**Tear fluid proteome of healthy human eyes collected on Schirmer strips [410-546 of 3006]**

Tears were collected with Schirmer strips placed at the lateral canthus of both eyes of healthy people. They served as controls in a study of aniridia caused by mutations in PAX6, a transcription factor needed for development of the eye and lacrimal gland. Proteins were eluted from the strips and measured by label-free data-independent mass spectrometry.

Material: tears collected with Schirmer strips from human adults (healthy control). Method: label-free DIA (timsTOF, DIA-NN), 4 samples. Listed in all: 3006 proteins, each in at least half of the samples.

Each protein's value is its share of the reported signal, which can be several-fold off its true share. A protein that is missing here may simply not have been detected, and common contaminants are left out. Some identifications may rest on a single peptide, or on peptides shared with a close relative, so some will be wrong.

410. Ly6/PLAUR domain-containing protein 2 (LYPD2)  0.017%
411. Alpha-crystallin B chain (CRYAB)  0.017%
412. Submaxillary gland androgen-regulated protein 3A (SMR3A)  0.017%
413. Small ribosomal subunit protein uS2 (RPSA)  0.017%
414. Proteasome subunit beta type-2 (PSMB2)  0.017%
415. Neuroblast differentiation-associated protein AHNAK (AHNAK)  0.017%
416. Perilipin-3 (PLIN3)  0.017%
417. Na(+)/H(+) exchange regulatory cofactor NHE-RF1 (NHERF1)  0.017%
418. Pregnancy-specific beta-1-glycoprotein 3 (PSG3)  0.017%
419. Platelet-activating factor acetylhydrolase IB subunit beta (PAFAH1B1)  0.017%
420. Mucin-4 (MUC4)  0.016%
421. ATP-binding cassette sub-family B member 6 (ABCB6)  0.016%
422. Small ribosomal subunit protein eS4, X isoform (RPS4X)  0.016%
423. Nuclear transport factor 2 (NUTF2)  0.016%
424. Flavin reductase (NADPH) (BLVRB)  0.016%
425. Mammaglobin-A (SCGB2A2)  0.016%
426. Guanine nucleotide-binding protein G(i) subunit alpha-2 (GNAI2)  0.016%
427. ADP-ribosylation factor-like protein 3 (ARL3)  0.016%
428. Ras-related protein Rab-11B (RAB11B)  0.016%
429. Leukocyte immunoglobulin-like receptor subfamily A member 3 (LILRA3)  0.016%
430. Ubiquitin-conjugating enzyme E2 D3 (UBE2D3)  0.016%
431. Podocalyxin (PODXL)  0.016%
432. Actin-related protein 3 (ACTR3)  0.016%
433. UDP-glucose 4-epimerase (GALE)  0.016%
434. Glucose-6-phosphate 1-dehydrogenase (G6PD)  0.016%
435. Guanine nucleotide-binding protein G(I)/G(S)/G(T) subunit beta-2 (GNB2)  0.015%
436. Inositol monophosphatase 1 (IMPA1)  0.015%
437. Adenosine kinase (ADK)  0.015%
438. Adenylosuccinate synthetase isozyme 2 (ADSS2)  0.015%
439. PDZ and LIM domain protein 5 (PDLIM5)  0.015%
440. Tissue alpha-L-fucosidase (FUCA1)  0.015%
441. Glucosidase 2 subunit beta (PRKCSH)  0.015%
442. Ras-related protein Rab-6A (RAB6A)  0.015%
443. Peroxiredoxin-4 (PRDX4)  0.015%
444. Low molecular weight phosphotyrosine protein phosphatase (ACP1)  0.015%
445. Stress-induced-phosphoprotein 1 (STIP1)  0.015%
446. Trefoil factor 1 (TFF1)  0.015%
447. N-acetyl-D-glucosamine kinase (NAGK)  0.015%
448. Proteasome subunit beta type-8 (PSMB8)  0.015%
449. Extracellular superoxide dismutase [Cu-Zn] (SOD3)  0.015%
450. Gamma-glutamylcyclotransferase (GGCT)  0.015%
451. LIM and SH3 domain protein 1 (LASP1)  0.015%
452. Scinderin (SCIN)  0.015%
453. Bifunctional purine biosynthesis protein ATIC (ATIC)  0.015%
454. Platelet glycoprotein Ib alpha chain (GP1BA)  0.015%
455. ATP-dependent 6-phosphofructokinase, liver type (PFKL)  0.015%
456. Prothrombin (F2)  0.015%
457. Transcription factor AP-2-epsilon (TFAP2E)  0.014%
458. Calcium-independent phospholipase A2-gamma (PNPLA8)  0.014%
459. CTP synthase 1 (CTPS1)  0.014%
460. Proteasome subunit beta type-4 (PSMB4)  0.014%
461. Small ribosomal subunit protein uS13 (RPS18)  0.014%
462. Small ribosomal subunit protein uS3 (RPS3)  0.014%
463. Large ribosomal subunit protein P2 (RPLP2)  0.014%
464. Plasminogen activator inhibitor 2 (SERPINB2)  0.014%
465. Vesicle-fusing ATPase (NSF)  0.014%
466. Vacuolar protein sorting-associated protein 4B (VPS4B)  0.014%
467. Beta-hexosaminidase subunit beta (HEXB)  0.014%
468. Alpha-2-antiplasmin (SERPINF2)  0.014%
469. Protein SET (SET)  0.014%
470. Tax1-binding protein 3 (TAX1BP3)  0.014%
471. Fibromodulin (FMOD)  0.014%
472. Protein AMBP (AMBP)  0.014%
473. Afamin (AFM)  0.014%
474. E3 ubiquitin-protein ligase HUWE1 (HUWE1)  0.014%
475. Small ribosomal subunit protein uS4 (RPS9)  0.014%
476. Protein-L-isoaspartate(D-aspartate) O-methyltransferase (PCMT1)  0.014%
477. Nicotinamide phosphoribosyltransferase (NAMPT)  0.014%
478. Procollagen-lysine,2-oxoglutarate 5-dioxygenase 1 (PLOD1)  0.014%
479. Tropomyosin beta chain (TPM2)  0.014%
480. Serine/threonine-protein phosphatase CPPED1 (CPPED1)  0.014%
481. Coronin-1B (CORO1B)  0.013%
482. Phosphopentomutase (PGM2)  0.013%
483. Procathepsin L (CTSL)  0.013%
484. V-type proton ATPase catalytic subunit A (ATP6V1A)  0.013%
485. Putative protein-lysine deacylase ABHD14B (ABHD14B)  0.013%
486. Large ribosomal subunit protein uL23 (RPL23A)  0.013%
487. Aldehyde dehydrogenase family 16 member A1 (ALDH16A1)  0.013%
488. Dystroglycan 1 (DAG1)  0.013%
489. Small ribosomal subunit protein RACK1 (RACK1)  0.013%
490. Proteasome subunit alpha type-2 (PSMA2)  0.013%
491. Coiled-coil domain-containing protein 6 (CCDC6)  0.013%
492. Thiosulfate:glutathione sulfurtransferase (TSTD1)  0.013%
493. Immunoglobulin lambda-like polypeptide 1 (IGLL1)  0.013%
494. Polypeptide N-acetylgalactosaminyltransferase 6 (GALNT6)  0.013%
495. Glycogen phosphorylase, brain form (PYGB)  0.013%
496. Phosphoglucomutase-1 (PGM1)  0.013%
497. Immunoglobulin kappa variable 1-17 (IGKV1-17)  0.013%
498. Quinone oxidoreductase PIG3 (TP53I3)  0.013%
499. Glyoxylate reductase/hydroxypyruvate reductase (GRHPR)  0.013%
500. Proteasome subunit alpha type-3 (PSMA3)  0.013%
501. Mannose-1-phosphate guanylyltransferase catalytic subunit beta (GMPPB)  0.013%
502. Tropomyosin alpha-3 chain (TPM3)  0.013%
503. Annexin A4 (ANXA4)  0.013%
504. S-formylglutathione hydrolase (ESD)  0.013%
505. Prothymosin alpha (PTMA)  0.013%
506. Ganglioside GM2 activator (GM2A)  0.013%
507. Aldo-keto reductase family 1 member C2 (AKR1C2)  0.013%
508. Myotrophin (MTPN)  0.013%
509. Plasminogen (PLG)  0.013%
510. T-complex protein 1 subunit theta (CCT8)  0.013%
511. Cell adhesion molecule CEACAM7 (CEACAM7)  0.013%
512. Acylamino-acid-releasing enzyme (APEH)  0.013%
513. Poly(rC)-binding protein 2 (PCBP2)  0.013%
514. Galactose mutarotase (GALM)  0.013%
515. Cellular retinoic acid-binding protein 2 (CRABP2)  0.013%
516. Serpin B6 (SERPINB6)  0.013%
517. Protein Niban 2 (NIBAN2)  0.013%
518. Caspase-3 (CASP3)  0.012%
519. CD63 antigen (CD63)  0.012%
520. Small ribosomal subunit protein uS9 (RPS16)  0.012%
521. T-complex protein 1 subunit alpha (TCP1)  0.012%
522. Pigment epithelium-derived factor (SERPINF1)  0.012%
523. Immunoglobulin kappa variable 6-21 (IGKV6-21)  0.012%
524. Calmodulin-regulated spectrin-associated protein 2 (CAMSAP2)  0.012%
525. EF-hand domain-containing protein D2 (EFHD2)  0.012%
526. Ras-related protein Rab-7a (RAB7A)  0.012%
527. T-complex protein 1 subunit gamma (CCT3)  0.012%
528. Proteasome subunit beta type-9 (PSMB9)  0.012%
529. Hydrocephalus-inducing protein homolog (HYDIN)  0.012%
530. Annexin A7 (ANXA7)  0.012%
531. Ras GTPase-activating-like protein IQGAP1 (IQGAP1)  0.012%
532. Ubiquitin carboxyl-terminal hydrolase 7 (USP7)  0.012%
533. Small ribosomal subunit protein eS28 (RPS28)  0.012%
534. Asparagine--tRNA ligase, cytoplasmic (NARS1)  0.012%
535. Tripeptidyl-peptidase 1 (TPP1)  0.012%
536. Clathrin heavy chain 1 (CLTC)  0.012%
537. Small ribosomal subunit protein eS8 (RPS8)  0.012%
538. Serine/threonine-protein phosphatase PP1-beta catalytic subunit (PPP1CB)  0.012%
539. S-methyl-5'-thioadenosine phosphorylase (MTAP)  0.012%
540. Phospholipid-transporting ATPase ABCA1 (ABCA1)  0.012%
541. Tumor necrosis factor ligand superfamily member 13 (TNFSF13)  0.012%
542. Elongation factor 1-gamma (EEF1G)  0.012%
543. Immunoglobulin lambda variable 5-39 (IGLV5-39)  0.012%
544. Folate receptor alpha (FOLR1)  0.012%
545. T-complex protein 1 subunit zeta (CCT6A)  0.012%
546. Dickkopf-related protein 4 (DKK4)  0.012%